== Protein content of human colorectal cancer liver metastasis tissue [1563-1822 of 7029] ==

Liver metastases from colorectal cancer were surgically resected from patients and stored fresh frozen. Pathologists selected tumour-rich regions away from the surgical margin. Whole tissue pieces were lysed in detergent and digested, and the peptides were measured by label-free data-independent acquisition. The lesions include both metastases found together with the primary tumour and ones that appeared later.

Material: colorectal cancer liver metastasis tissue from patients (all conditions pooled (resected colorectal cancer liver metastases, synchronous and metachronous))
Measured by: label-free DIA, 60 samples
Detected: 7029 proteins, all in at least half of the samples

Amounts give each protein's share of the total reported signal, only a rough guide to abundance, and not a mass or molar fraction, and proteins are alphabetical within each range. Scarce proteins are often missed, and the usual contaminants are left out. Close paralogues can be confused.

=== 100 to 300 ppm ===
ABCF1
ACSL3
ACTL6A
AFG3L2
BCLAF1
CAMK2D
CHD4
CPT2
DARS2
DDX24
DECR2
ECHDC1
EIF3J
ENTPD1
GMFG
HUWE1
IGF2R
IGLV1-51
LSM2
MRPL58
MRPS7
MYO1B
P0DOX2, Immunoglobulin alpha-2 heavy chain
PPL
PSAT1
PSME3
RAB32
RBM3
SLC16A3
SSR3
UCHL5

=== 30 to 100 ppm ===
ABCD3
ABCE1
ACAD9
ACOT8
ACSS2
ADAM10
ADAR
ADH6
ADPRS
ADRM1
AFDN
AGL
AGPS
AHCYL1
AIF1
AIMP1
ALG5
ANPEP
APOM
ARFIP1
ARHGEF1
ARL6IP1
ARPC1A
ATL3
ATP5F1EP2/ATP5F1E
ATP6V1E1
AUH
BANF1
BCAT2
BPHL
BPNT1
C2
C4A
CAD
CAPRIN1
CARS2
CASP6
CD2AP
CD59
CDIPT
CDS2
CDV3
CHMP2A
COLGALT1
CPOX
CPPED1
CPVL
CSK
CSNK2B
CYP2C9
CZIB
DDRGK1
DDX18
DHCR24
DNM1L
DPP4
DTD1
ECHDC2
EEF1E1
EIF3G
EIF3M
ENO2
ENOPH1
EPDR1
EPS8
ERLIN1
ERMP1
ETFDH
FABP3
FAHD1
FAM120A
FAM98B
FDX1
FEN1
FHL3
FKBP8
FKBP9
FLII
FLNC
FUBP3
FUNDC2
GCN1
GNAQ
GORASP2
GPAA1
GSTA2
H6PD
HAAO
HCFC1
HK2
IDE
IDH3G
IFI16
IGHV5-51
IGKV1-17/IGKV1-6
IGKV2-24
IGKV3D-15
IGLV3-16/IGLV3-10
IL18
ILVBL
IST1
ITGA2
ITGAV
ITIH3
KLKB1
KPNA6
LAD1
LMO7
LPCAT2
LPCAT3
LRRC47
LSM8
LSS
LYN
MAGT1
MANF
MAP1S
MAP2K2/MAP2K1
MAT1A
MCM5
MECP2
MMP9
MMUT
MOB1B/MOB1A
MRPL22
MRPL45
MTHFS
MTTP
MUC16
MYG1
MYO6
MZB1
NAE1
NASP
NAT10
NCKAP1
NCLN
NDUFA12
NDUFA6
NDUFB4
NDUFB5
NEDD8
NME2P1
NSDHL
NUCB2
NUMA1
OAS3
OPA1
OSBP
OSBPL8
OXSR1
PACSIN2
PBLD
PCYT1A
PDCD4
PFDN2
PHYKPL
PLOD2
PLPBP
PMPCA
PNPO
PNPT1
POFUT1
POLD1
PPCS
PPP1R7
PPP2R2A
PROS1
PRPF40A
PRXL2A
PSMB10
PSMC6
PSMD5
PSMD8
PTBP3
PTPN6
PURA
PUS1
RAB13
RAE1
RALA
RHOC
RMDN3
RNASE2
RNASEH2A
RO60
RPA1
RPL36AL
RTCA
S100A12
SACM1L
SART3
SCFD1
SCRN1
SDC4
SERPINA4
SF3B6
SGPL1
SH3GL1/SH3GL2
SLIRP
SMS
SNRPA
SNX5
SORBS3
SPARC
SPP1
STXBP2
TAP2
TFAM
THEM6
TIMM50
TMCO1
TMED7
TNXB
TOLLIP
TOMM34
TPD52
TPMT
TRIM25
TWF1
UBA6
UBTF
UFL1/KIFAP3
VAMP8
VAPB
VPS25
WDFY1
WDR77
XPOT